== Sus scrofa RABAC1 (Prenylated Rab acceptor protein 1) [Q52NJ0] ==

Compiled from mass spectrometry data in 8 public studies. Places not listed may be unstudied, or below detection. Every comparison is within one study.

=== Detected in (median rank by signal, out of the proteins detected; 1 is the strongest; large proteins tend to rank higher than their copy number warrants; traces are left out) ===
  pancreas — rank 1600 of 6900 (1 study)
  sperm — rank 850 of 1300 (1 study)
  stomach fundus — rank 1200 of 2400 (1 study)
  jejunum — rank 2100 of 3500 (1 study)
  endometrium — rank 2900 of 5100 (1 study)
  liver — rank 3000 of 5600 (1 study)
  proximal colon — rank 2400 of 3500 (1 study)
  pancreatic ductal organoids — rank 4300 of 8300 (1 study)
  lung — rank 3800 of 6100 (1 study)

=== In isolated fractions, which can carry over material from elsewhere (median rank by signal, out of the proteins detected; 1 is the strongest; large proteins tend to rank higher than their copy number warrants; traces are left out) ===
  gastric parietal cells, stimulation-associated vesicles — rank 460 of 2400 (1 study)